## ND5 – NADH-ubiquinone oxidoreductase chain 5 in Gallus gallus

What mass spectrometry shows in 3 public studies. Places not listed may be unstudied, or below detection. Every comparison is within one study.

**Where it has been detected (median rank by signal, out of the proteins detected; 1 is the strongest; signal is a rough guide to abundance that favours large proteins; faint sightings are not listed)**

  liver | rank 730 of 5300 (1 study)
  chondrogenic micromass culture | rank 1100 of 5900 (1 study)
  brain | rank 2600 of 6300 (1 study)

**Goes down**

  day 15 vs day 1 of chondrogenic culture — chondrogenic micromass cultures from chicken embryonic limb bud chondroprogenitor cells — 2x (n=3)